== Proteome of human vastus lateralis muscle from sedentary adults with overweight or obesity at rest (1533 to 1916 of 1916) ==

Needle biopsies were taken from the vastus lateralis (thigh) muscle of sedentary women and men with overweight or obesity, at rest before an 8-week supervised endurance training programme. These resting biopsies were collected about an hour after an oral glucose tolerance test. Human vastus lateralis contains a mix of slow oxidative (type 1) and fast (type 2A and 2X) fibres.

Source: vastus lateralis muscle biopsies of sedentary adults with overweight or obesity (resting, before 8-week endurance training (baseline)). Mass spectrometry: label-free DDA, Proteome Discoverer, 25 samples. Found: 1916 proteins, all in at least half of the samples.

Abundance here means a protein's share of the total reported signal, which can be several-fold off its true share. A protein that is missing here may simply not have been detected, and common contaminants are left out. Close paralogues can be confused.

rank,gene,description,amount (ppm)
1533,MRPS22,Small ribosomal subunit protein mS22,3.2
1534,APPL1,DCC-interacting protein 13-alpha,3.2
1535,CD38,ADP-ribosyl cyclase/cyclic ADP-ribose hydrolase 1,3.2
1536,FKBP2,Peptidyl-prolyl cis-trans isomerase FKBP2,3.2
1537,FDPS,Farnesyl pyrophosphate synthase,3.2
1538,COA3,"Cytochrome c oxidase assembly factor 3 homolog, mitochondrial",3.2
1539,MRPS28,Small ribosomal subunit protein bS1m,3.2
1540,SH3BGRL3,SH3 domain-binding glutamic acid-rich-like protein 3,3.1
1541,USP9X,Ubiquitin carboxyl-terminal hydrolase 9X,3.1
1542,HMGCS2,"Hydroxymethylglutaryl-CoA synthase, mitochondrial",3.1
1543,RPA1,Replication protein A 70 kDa DNA-binding subunit,3.1
1544,DNAJB6,DnaJ homolog subfamily B member 6,3.1
1545,SUB1,Activated RNA polymerase II transcriptional coactivator p15,3
1546,IGBP1,Immunoglobulin-binding protein 1,3
1547,KTN1,Kinectin,3
1548,LPCAT3,Lysophospholipid acyltransferase 5,3
1549,F13A1,Coagulation factor XIII A chain,3
1550,EIF3I,Eukaryotic translation initiation factor 3 subunit I,3
1551,HNRNPR,Heterogeneous nuclear ribonucleoprotein R,3
1552,SEC13,Protein SEC13 homolog,3
1553,MRPL12,Large ribosomal subunit protein bL12m,3
1554,CD44,CD44 antigen,3
1555,RNF7,RING-box protein 2,3
1556,NIF3L1,NIF3-like protein 1,2.9
1557,ARPC4,Actin-related protein 2/3 complex subunit 4,2.9
1558,MAPRE1,Microtubule-associated protein RP/EB family member 1,2.9
1559,AP2B1,AP-2 complex subunit beta,2.9
1560,DYNC1LI1,Cytoplasmic dynein 1 light intermediate chain 1,2.9
1561,GNG12,Guanine nucleotide-binding protein G(I)/G(S)/G(O) subunit gamma-12,2.9
1562,PPP1R27,Protein phosphatase 1 regulatory subunit 27,2.9
1563,TINAGL1,Tubulointerstitial nephritis antigen-like,2.9
1564,CCT6B,T-complex protein 1 subunit zeta-2,2.8
1565,INTS13,Integrator complex subunit 13,2.8
1566,CENPV,Centromere protein V,2.8
1567,RYR2,Ryanodine receptor 2,2.8
1568,SLC27A1,Long-chain fatty acid transport protein 1,2.8
1569,CFHR2,Complement factor H-related protein 2,2.8
1570,EEA1,Early endosome antigen 1,2.8
1571,PTMA,Prothymosin alpha,2.8
1572,EPB41L2,Band 4.1-like protein 2,2.8
1573,PRKG1,cGMP-dependent protein kinase 1,2.8
1574,C11orf68,UPF0696 protein C11orf68,2.8
1575,SAR1A,Small COPII coat GTPase SAR1A,2.8
1576,SSB,Lupus La protein,2.7
1577,CCS,Copper chaperone for superoxide dismutase,2.7
1578,AKAP1,"A-kinase anchor protein 1, mitochondrial",2.7
1579,BPNT1,"3'(2'),5'-bisphosphate nucleotidase 1",2.7
1580,UBE2L5,Ubiquitin-conjugating enzyme E2 L5,2.7
1581,MTRES1,Mitochondrial transcription rescue factor 1,2.7
1582,PEA15,Astrocytic phosphoprotein PEA-15,2.6
1583,TIMM50,Mitochondrial import inner membrane translocase subunit TIM50,2.6
1584,DPT,Dermatopontin,2.6
1585,PIN4,Peptidyl-prolyl cis-trans isomerase NIMA-interacting 4,2.6
1586,LRG1,Leucine-rich alpha-2-glycoprotein,2.6
1587,SMTN,Smoothelin,2.6
1588,DYNC1LI2,Cytoplasmic dynein 1 light intermediate chain 2,2.6
1589,UBA3,NEDD8-activating enzyme E1 catalytic subunit,2.6
1590,IBA57,"Iron-sulfur cluster assembly factor IBA57, mitochondrial",2.6
1591,MAT2B,Methionine adenosyltransferase 2 subunit beta,2.5
1592,SRSF1,Serine/arginine-rich splicing factor 1,2.5
1593,HSDL1,Inactive hydroxysteroid dehydrogenase-like protein 1,2.5
1594,CLTB,Clathrin light chain B,2.5
1595,UQCC1,Ubiquinol-cytochrome c reductase complex assembly factor 1,2.5
1596,EZR,Ezrin,2.5
1597,HNRNPC,Heterogeneous nuclear ribonucleoproteins C1/C2,2.5
1598,FXR2,RNA-binding protein FXR2,2.5
1599,CTSB,Cathepsin B,2.5
1600,RBMXL2,"RNA-binding motif protein, X-linked-like-2",2.5
1601,CD81,CD81 antigen,2.5
1602,OSBPL1A,Oxysterol-binding protein-related protein 1,2.4
1603,DNAJB1,DnaJ homolog subfamily B member 1,2.4
1604,NDUFAF7,"Protein arginine methyltransferase NDUFAF7, mitochondrial",2.4
1605,NUMA1,Nuclear mitotic apparatus protein 1,2.4
1606,MPO,Myeloperoxidase,2.4
1607,PMPCA,Mitochondrial-processing peptidase subunit alpha,2.4
1608,DMTN,Dematin,2.4
1609,SLC35A4,SLC35A4 upstream open reading frame protein,2.4
1610,EIF3G,Eukaryotic translation initiation factor 3 subunit G,2.4
1611,H2AX,Histone H2AX,2.3
1612,NAGK,N-acetyl-D-glucosamine kinase,2.3
1613,CHCHD2,Coiled-coil-helix-coiled-coil-helix domain-containing protein 2,2.3
1614,PDK4,"[Pyruvate dehydrogenase (acetyl-transferring)] kinase isozyme 4, mitochondrial",2.3
1615,ACSS1,"Acetyl-coenzyme A synthetase 2-like, mitochondrial",2.3
1616,TIPRL,TIP41-like protein,2.3
1617,GPX3,Glutathione peroxidase 3,2.3
1618,LAMA5,Laminin subunit alpha-5,2.3
1619,NUDT16,U8 snoRNA-decapping enzyme,2.3
1620,TXNRD2,"Thioredoxin reductase 2, mitochondrial",2.3
1621,TMEM14C,Transmembrane protein 14C,2.3
1622,GYPC,Glycophorin-C,2.3
1623,RRAS2,Ras-related protein R-Ras2,2.3
1624,HNRNPAB,Heterogeneous nuclear ribonucleoprotein A/B,2.3
1625,EIF4G2,Eukaryotic translation initiation factor 4 gamma 2,2.2
1626,SARS1,"Serine--tRNA ligase, cytoplasmic",2.2
1627,EPM2A,Laforin,2.2
1628,ARHGAP1,Rho GTPase-activating protein 1,2.2
1629,ILF2,Interleukin enhancer-binding factor 2,2.2
1630,LGALSL,Galectin-related protein,2.2
1631,ATP6V1E1,V-type proton ATPase subunit E 1,2.2
1632,TIMM10,Mitochondrial import inner membrane translocase subunit Tim10,2.2
1633,SLC2A4,"Solute carrier family 2, facilitated glucose transporter member 4",2.2
1634,CSNK2A1,Casein kinase II subunit alpha,2.2
1635,MYL9,Myosin regulatory light polypeptide 9,2.2
1636,COPA,Coatomer subunit alpha,2.2
1637,SHMT1,"Serine hydroxymethyltransferase, cytosolic",2.2
1638,COX20,"Cytochrome c oxidase assembly protein COX20, mitochondrial",2.2
1639,PIP4K2A,Phosphatidylinositol 5-phosphate 4-kinase type-2 alpha,2.2
1640,ETHE1,"Persulfide dioxygenase ETHE1, mitochondrial",2.2
1641,MT1X,Metallothionein-1X,2.2
1642,MAPK14,Mitogen-activated protein kinase 14,2.1
1643,EHBP1L1,EH domain-binding protein 1-like protein 1,2.1
1644,TMLHE,"Trimethyllysine dioxygenase, mitochondrial",2.1
1645,LSS,Lanosterol synthase,2.1
1646,FBLN2,Fibulin-2,2.1
1647,TNC,Tenascin,2.1
1648,HBQ1,Hemoglobin subunit theta-1,2.1
1649,ADD2,Beta-adducin,2.1
1650,UBE2G1,Ubiquitin-conjugating enzyme E2 G1,2.1
1651,VAT1,Synaptic vesicle membrane protein VAT-1 homolog,2.1
1652,CARNS1,Carnosine synthase 1,2.1
1653,HCCS,Holocytochrome c-type synthase,2.1
1654,DHRS4,Dehydrogenase/reductase SDR family member 4,2.1
1655,FBP1,"Fructose-1,6-bisphosphatase 1",2.1
1656,HTRA2,"Serine protease HTRA2, mitochondrial",2.1
1657,LGALS3,Galectin-3,2.1
1658,FBLN1,Fibulin-1,2.1
1659,LACTB2,Endoribonuclease LACTB2,2.1
1660,HSD17B4,Peroxisomal multifunctional enzyme type 2,2.1
1661,NPEPL1,Probable aminopeptidase NPEPL1,2.1
1662,ATP1A1,Sodium/potassium-transporting ATPase subunit alpha-1,2.1
1663,TIMM21,Mitochondrial import inner membrane translocase subunit Tim21,2
1664,LPP,Lipoma-preferred partner,2
1665,ENSA,Alpha-endosulfine,2
1666,ADK,Adenosine kinase,2
1667,MEMO1,Protein MEMO1,2
1668,RAP1A,Ras-related protein Rap-1A,2
1669,DCTPP1,dCTP pyrophosphatase 1,2
1670,ERP44,Endoplasmic reticulum resident protein 44,2
1671,CPNE1,Copine-1,2
1672,UBQLN1,Ubiquilin-1,2
1673,CSNK2B,Casein kinase II subunit beta,2
1674,SNTB2,Beta-2-syntrophin,1.9
1675,PCYT1A,Choline-phosphate cytidylyltransferase A,1.9
1676,PVALB,Parvalbumin alpha,1.9
1677,TOM1L2,TOM1-like protein 2,1.9
1678,ADSS2,Adenylosuccinate synthetase isozyme 2,1.9
1679,CNN3,Calponin-3,1.9
1680,DYNLRB1,Dynein light chain roadblock-type 1,1.9
1681,RBMX,"RNA-binding motif protein, X chromosome",1.9
1682,ILF3,Interleukin enhancer-binding factor 3,1.9
1683,DEPTOR,DEP domain-containing mTOR-interacting protein,1.9
1684,TRIM25,E3 ubiquitin/ISG15 ligase TRIM25,1.9
1685,FN3KRP,Ketosamine-3-kinase,1.9
1686,RPS27L,Ribosomal protein eS27-like,1.9
1687,LANCL2,LanC-like protein 2,1.9
1688,MTX1,Metaxin-1,1.8
1689,SESN1,Sestrin-1,1.8
1690,CENPF,Centromere protein F,1.8
1691,UBE3A,Ubiquitin-protein ligase E3A,1.8
1692,LPA,Apolipoprotein(a),1.8
1693,ABCF1,ATP-binding cassette sub-family F member 1,1.8
1694,STRN3,Striatin-3,1.8
1695,BPHL,Serine hydrolase BPHL,1.8
1696,PREB,Guanine nucleotide-exchange factor SEC12,1.8
1697,GCDH,"Glutaryl-CoA dehydrogenase, mitochondrial",1.8
1698,HMGB2,High mobility group protein B2,1.8
1699,RASA4B,Ras GTPase-activating protein 4B,1.8
1700,NHLRC2,NHL repeat-containing protein 2,1.8
1701,LNPK,Endoplasmic reticulum junction formation protein lunapark,1.8
1702,RRAS,Ras-related protein R-Ras,1.7
1703,ATPAF2,ATP synthase mitochondrial F1 complex assembly factor 2,1.7
1704,UROD,Uroporphyrinogen decarboxylase,1.7
1705,IGKV3-20,Immunoglobulin kappa variable 3-20,1.7
1706,IGKV4-1,Immunoglobulin kappa variable 4-1,1.7
1707,SRP14,Signal recognition particle 14 kDa protein,1.7
1708,PCYT2,Ethanolamine-phosphate cytidylyltransferase,1.7
1709,UCHL5,Ubiquitin carboxyl-terminal hydrolase isozyme L5,1.7
1710,ATP6V1G1,V-type proton ATPase subunit G 1,1.7
1711,PPID,Peptidyl-prolyl cis-trans isomerase D,1.7
1712,HIGD1A,"HIG1 domain family member 1A, mitochondrial",1.7
1713,SUN1,SUN domain-containing protein 1,1.6
1714,OLFML1,Olfactomedin-like protein 1,1.6
1715,UQCC6,Ubiquinol-cytochrome c reductase complex assembly factor 6,1.6
1716,SLC25A6,ADP/ATP translocase 3,1.6
1717,TPD52L2,Tumor protein D54,1.6
1718,PFKFB1,"6-phosphofructo-2-kinase/fructose-2,6-bisphosphatase 1",1.6
1719,STT3B,Dolichyl-diphosphooligosaccharide--protein glycosyltransferase subunit STT3B,1.6
1720,TMX4,Thioredoxin-related transmembrane protein 4,1.6
1721,ACTR2,Actin-related protein 2,1.6
1722,SNX2,Sorting nexin-2,1.6
1723,PLIN1,Perilipin-1,1.6
1724,HSD17B8,(3R)-3-hydroxyacyl-CoA dehydrogenase,1.6
1725,FBLN5,Fibulin-5,1.6
1726,SEPTIN7,Septin-7,1.6
1727,VKORC1L1,Vitamin K epoxide reductase complex subunit 1-like protein 1,1.6
1728,GNB1,Guanine nucleotide-binding protein G(I)/G(S)/G(T) subunit beta-1,1.6
1729,FKBP4,Peptidyl-prolyl cis-trans isomerase FKBP4,1.6
1730,PFKP,"ATP-dependent 6-phosphofructokinase, platelet type",1.6
1731,TNMD,Tenomodulin,1.6
1732,PGLS,6-phosphogluconolactonase,1.6
1733,TRMT10C,tRNA methyltransferase 10 homolog C,1.6
1734,PAFAH1B2,Platelet-activating factor acetylhydrolase IB subunit alpha2,1.6
1735,VWF,von Willebrand factor,1.5
1736,BROX,BRO1 domain-containing protein BROX,1.5
1737,NTMT1,N-terminal Xaa-Pro-Lys N-methyltransferase 1,1.5
1738,GRSF1,G-rich sequence factor 1,1.5
1739,CBR4,3-oxoacyl-[acyl-carrier-protein] reductase,1.5
1740,CCDC124,Coiled-coil domain-containing protein 124,1.5
1741,H6PD,GDH/6PGL endoplasmic bifunctional protein,1.5
1742,ATP6V1H,V-type proton ATPase subunit H,1.5
1743,ATL2,Atlastin-2,1.5
1744,ALPK3,Alpha-protein kinase 3,1.5
1745,ECHDC1,Ethylmalonyl-CoA decarboxylase,1.5
1746,HNRNPA0,Heterogeneous nuclear ribonucleoprotein A0,1.5
1747,AKR1C2,Aldo-keto reductase family 1 member C2,1.5
1748,MAPRE3,Microtubule-associated protein RP/EB family member 3,1.5
1749,TARDBP,TAR DNA-binding protein 43,1.4
1750,C6,Complement component C6,1.4
1751,ARPC1A,Actin-related protein 2/3 complex subunit 1A,1.4
1752,DHRS11,Dehydrogenase/reductase SDR family member 11,1.4
1753,UBXN1,UBX domain-containing protein 1,1.4
1754,APOL1,Apolipoprotein L1,1.4
1755,ATPAF1,ATP synthase mitochondrial F1 complex assembly factor 1,1.4
1756,YBX1,Y-box-binding protein 1,1.4
1757,SLC25A5,ADP/ATP translocase 2,1.4
1758,APMAP,Adipocyte plasma membrane-associated protein,1.4
1759,ACTR1B,Beta-centractin,1.4
1760,RNF114,E3 ubiquitin-protein ligase RNF114,1.4
1761,GPHN,Gephyrin,1.4
1762,EIF1AX,"Eukaryotic translation initiation factor 1A, X-chromosomal",1.4
1763,CTSG,Cathepsin G,1.4
1764,SLC1A4,Neutral amino acid transporter A,1.4
1765,ADH1C,Alcohol dehydrogenase 1C,1.4
1766,HARS1,"Histidine--tRNA ligase, cytoplasmic",1.3
1767,MTFP1,Mitochondrial fission process protein 1,1.3
1768,CAVIN3,Caveolae-associated protein 3,1.3
1769,SIRT2,NAD-dependent protein deacetylase sirtuin-2,1.3
1770,SNRPD1,Small nuclear ribonucleoprotein Sm D1,1.3
1771,FLII,Protein flightless-1 homolog,1.3
1772,IGFN1,Immunoglobulin-like and fibronectin type III domain-containing protein 1,1.3
1773,COASY,Bifunctional coenzyme A synthase,1.3
1774,RALA,Ras-related protein Ral-A,1.3
1775,ST13P4,Putative protein FAM10A4,1.3
1776,VAMP2,Vesicle-associated membrane protein 2,1.3
1777,PEBP4,Phosphatidylethanolamine-binding protein 4,1.3
1778,THEM6,Protein THEM6,1.3
1779,AASDHPPT,L-aminoadipate-semialdehyde dehydrogenase-phosphopantetheinyl transferase,1.3
1780,RPL30,Large ribosomal subunit protein eL30,1.3
1781,KPNA1,Importin subunit alpha-5,1.3
1782,TMEM65,Transmembrane protein 65,1.3
1783,ELAVL1,ELAV-like protein 1,1.3
1784,CTTN,Src substrate cortactin,1.2
1785,FASN,Fatty acid synthase,1.2
1786,SCFD1,Sec1 family domain-containing protein 1,1.2
1787,IGLV3-25,Immunoglobulin lambda variable 3-25,1.2
1788,CILP2,Cartilage intermediate layer protein 2,1.2
1789,MYLK,"Myosin light chain kinase, smooth muscle",1.2
1790,MYH10,Myosin-10,1.2
1791,UBL5,Ubiquitin-like protein 5,1.2
1792,LDHD,"Probable D-lactate dehydrogenase, mitochondrial",1.2
1793,SORBS2,Sorbin and SH3 domain-containing protein 2,1.2
1794,MRPS27,Small ribosomal subunit protein mS27,1.2
1795,FAM210A,Protein FAM210A,1.1
1796,EMC1,ER membrane protein complex subunit 1,1.1
1797,GNAI2,Guanine nucleotide-binding protein G(i) subunit alpha-2,1.1
1798,IGHV5-51,Immunoglobulin heavy variable 5-51,1.1
1799,SRSF7,Serine/arginine-rich splicing factor 7,1.1
1800,UBE2B,Ubiquitin-conjugating enzyme E2 B,1.1
1801,OSBP,Oxysterol-binding protein 1,1.1
1802,RHAG,Ammonium transporter Rh type A,1.1
1803,MICU2,"Calcium uptake protein 2, mitochondrial",1.1
1804,SIRT3,"NAD-dependent protein deacetylase sirtuin-3, mitochondrial",1.1
1805,MRPS23,Small ribosomal subunit protein mS23,1.1
1806,ANKRD1,Ankyrin repeat domain-containing protein 1,1.1
1807,NDUFAF3,NADH dehydrogenase [ubiquinone] 1 alpha subcomplex assembly factor 3,1.1
1808,NCEH1,Neutral cholesterol ester hydrolase 1,1.1
1809,SUSD2,Sushi domain-containing protein 2,1
1810,EPS15L1,Epidermal growth factor receptor substrate 15-like 1,1
1811,EPHX2,Bifunctional epoxide hydrolase 2,1
1812,CBX3,Chromobox protein homolog 3,1
1813,CEFIP,Cardiac-enriched FHL2-interacting protein,1
1814,RBM8A,RNA-binding protein 8A,1
1815,NONO,Non-POU domain-containing octamer-binding protein,1
1816,FBXO7,F-box only protein 7,1
1817,DNAJB2,DnaJ homolog subfamily B member 2,0.99
1818,FSCN1,Fascin,0.99
1819,TMX3,Protein disulfide-isomerase TMX3,0.99
1820,PCCA,"Propionyl-CoA carboxylase alpha chain, mitochondrial",0.99
1821,BCKDHA,"2-oxoisovalerate dehydrogenase subunit alpha, mitochondrial",0.98
1822,FKBP5,Peptidyl-prolyl cis-trans isomerase FKBP5,0.98
1823,LAMTOR1,Ragulator complex protein LAMTOR1,0.98
1824,LCMT1,Leucine carboxyl methyltransferase 1,0.96
1825,ABHD11,sn-1-specific diacylglycerol lipase ABHD11,0.95
1826,AGO2,Protein argonaute-2,0.95
1827,FRMD3,FERM domain-containing protein 3,0.95
1828,HNRNPF,Heterogeneous nuclear ribonucleoprotein F,0.95
1829,LHPP,Phospholysine phosphohistidine inorganic pyrophosphate phosphatase,0.94
1830,HNRNPCL2,Heterogeneous nuclear ribonucleoprotein C-like 2,0.93
1831,OPLAH,5-oxoprolinase,0.93
1832,THBS3,Thrombospondin-3,0.91
1833,LSM8,U6 snRNA-associated Sm-like protein LSm8,0.91
1834,EIF4A3,Eukaryotic initiation factor 4A-III,0.9
1835,AQP1,Aquaporin-1,0.9
1836,MSRB2,"Methionine-R-sulfoxide reductase B2, mitochondrial",0.89
1837,ARPC1B,Actin-related protein 2/3 complex subunit 1B,0.88
1838,PZP,Pregnancy zone protein,0.88
1839,UBAP2L,Ubiquitin-associated protein 2-like,0.88
1840,SRSF3,Serine/arginine-rich splicing factor 3,0.86
1841,MRPL49,Large ribosomal subunit protein mL49,0.86
1842,MARCKS,Myristoylated alanine-rich C-kinase substrate,0.85
1843,SORD,Sorbitol dehydrogenase,0.85
1844,SERPINH1,Serpin H1,0.85
1845,TACC2,Transforming acidic coiled-coil-containing protein 2,0.85
1846,ARCN1,Coatomer subunit delta,0.84
1847,TNPO1,Transportin-1,0.83
1848,RAB1A,Ras-related protein Rab-1A,0.83
1849,PRPSAP2,Phosphoribosyl pyrophosphate synthase-associated protein 2,0.81
1850,PAM16,Mitochondrial import inner membrane translocase subunit TIM16,0.8
1851,ACOT1,Acyl-coenzyme A thioesterase 1,0.8
1852,EFEMP1,EGF-containing fibulin-like extracellular matrix protein 1,0.8
1853,AGPAT3,1-acyl-sn-glycerol-3-phosphate acyltransferase gamma,0.8
1854,PALMD,Palmdelphin,0.79
1855,BCAP29,B-cell receptor-associated protein 29,0.79
1856,RALB,Ras-related protein Ral-B,0.79
1857,GCN1,Stalled ribosome sensor GCN1,0.77
1858,G6PD,Glucose-6-phosphate 1-dehydrogenase,0.76
1859,COX11,"Cytochrome c oxidase assembly protein COX11, mitochondrial",0.75
1860,KCTD12,BTB/POZ domain-containing protein KCTD12,0.74
1861,CHDH,"Choline dehydrogenase, mitochondrial",0.72
1862,COA4,"Cytochrome c oxidase assembly factor 4 homolog, mitochondrial",0.72
1863,UBR4,E3 ubiquitin-protein ligase UBR4,0.71
1864,GPT2,Alanine aminotransferase 2,0.71
1865,PDP1,"[Pyruvate dehydrogenase [acetyl-transferring]]-phosphatase 1, mitochondrial",0.71
1866,NDUFAF2,NADH dehydrogenase [ubiquinone] 1 alpha subcomplex assembly factor 2,0.7
1867,KHDRBS1,"KH domain-containing, RNA-binding, signal transduction-associated protein 1",0.69
1868,TPP1,Tripeptidyl-peptidase 1,0.69
1869,TXNDC12,Thioredoxin domain-containing protein 12,0.68
1870,C8orf82,UPF0598 protein C8orf82,0.68
1871,ATP4A,Potassium-transporting ATPase alpha chain 1,0.68
1872,RDH13,Retinol dehydrogenase 13,0.66
1873,PRUNE1,Exopolyphosphatase PRUNE1,0.64
1874,CDK5RAP3,CDK5 regulatory subunit-associated protein 3,0.63
1875,TMED4,Transmembrane emp24 domain-containing protein 4,0.63
1876,PNPT1,"Polyribonucleotide nucleotidyltransferase 1, mitochondrial",0.61
1877,REXO2,"Oligoribonuclease, mitochondrial",0.61
1878,HOMER2,Homer protein homolog 2,0.61
1879,STX4,Syntaxin-4,0.61
1880,DDRGK1,DDRGK domain-containing protein 1,0.61
1881,C8B,Complement component C8 beta chain,0.61
1882,MRPL44,Large ribosomal subunit protein mL44,0.6
1883,AKT2,RAC-beta serine/threonine-protein kinase,0.6
1884,UBXN6,UBX domain-containing protein 6,0.59
1885,NFU1,"NFU1 iron-sulfur cluster scaffold homolog, mitochondrial",0.59
1886,TFRC,Transferrin receptor protein 1,0.56
1887,ITGB3,Integrin beta-3,0.54
1888,HLA-B,"HLA class I histocompatibility antigen, B alpha chain",0.54
1889,SFXN1,Sideroflexin-1,0.53
1890,LARS1,"Leucine--tRNA ligase, cytoplasmic",0.52
1891,IGHV3-43D,Immunoglobulin heavy variable 3-43D,0.49
1892,RAB6A,Ras-related protein Rab-6A,0.48
1893,ATXN10,Ataxin-10,0.47
1894,DRG2,Developmentally-regulated GTP-binding protein 2,0.47
1895,EMC7,Endoplasmic reticulum membrane protein complex subunit 7,0.47
1896,BNIP3,BCL2/adenovirus E1B 19 kDa protein-interacting protein 3,0.45
1897,PPM1F,Protein phosphatase 1F,0.45
1898,DHTKD1,2-oxoadipate dehydrogenase complex component E1,0.44
1899,NDUFAF6,"NADH dehydrogenase (ubiquinone) complex I, assembly factor 6",0.43
1900,COMTD1,Catechol O-methyltransferase domain-containing protein 1,0.42
1901,ZYX,Zyxin,0.42
1902,MRPL1,Large ribosomal subunit protein uL1m,0.41
1903,ARL1,ADP-ribosylation factor-like protein 1,0.4
1904,AP1B1,AP-1 complex subunit beta-1,0.39
1905,DDAH2,Putative hydrolase DDAH2,0.37
1906,RUVBL1,RuvB-like 1,0.36
1907,STAT3,Signal transducer and activator of transcription 3,0.32
1908,PTBP1,Polypyrimidine tract-binding protein 1,0.32
1909,EIF3H,Eukaryotic translation initiation factor 3 subunit H,0.31
1910,IGHV3-49,Immunoglobulin heavy variable 3-49,0.29
1911,UBE2F,NEDD8-conjugating enzyme UBE2F,0.27
1912,SPAG7,Sperm-associated antigen 7,0.24
1913,PDIA4,Protein disulfide-isomerase A4,0.24
1914,ABCB7,"Iron-sulfur clusters transporter ABCB7, mitochondrial",0.14
1915,CLASP1,CLIP-associating protein 1,0.1
1916,KPNA6,Importin subunit alpha-7,0.085